# PFKP – 6-phosphofructokinase, Canis lupus [A0A5F4C6S1]

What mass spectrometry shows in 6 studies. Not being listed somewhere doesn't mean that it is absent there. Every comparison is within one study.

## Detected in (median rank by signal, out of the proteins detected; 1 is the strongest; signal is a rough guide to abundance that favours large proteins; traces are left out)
• endothelial colony-forming cells  #80 of 7200 (1 study)
• SI-6 cells (Canis lupus familiaris with Influenza A virus)  #390 of 1300 (1 study)
• MDCK cells (Canis lupus familiaris with Influenza A virus)  #400 of 1300 (1 study)
• mammary tumor  #730 of 2000 (1 study)

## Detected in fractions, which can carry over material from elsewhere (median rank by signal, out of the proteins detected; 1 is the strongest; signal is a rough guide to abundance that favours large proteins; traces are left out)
• dog uterine stromal cells, extracellular vesicles  #220 of 2200 (1 study)
• jejunum, mucus  #480 of 3500 (1 study)
• ileum, mucus  #510 of 3100 (1 study)
• distal colon, mucus  #540 of 3600 (1 study)
• proximal colon, mucus  #540 of 3200 (1 study)
• duodenum, mucus  #600 of 3300 (1 study)

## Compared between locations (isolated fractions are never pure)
• pooled cerebrospinal fluid from dogs; SEC fraction 3 vs SEC fraction 4: 7.8× higher (n=3)
• pooled cerebrospinal fluid from dogs; SEC fraction 3 vs SEC fraction 5: 72× higher (n=3)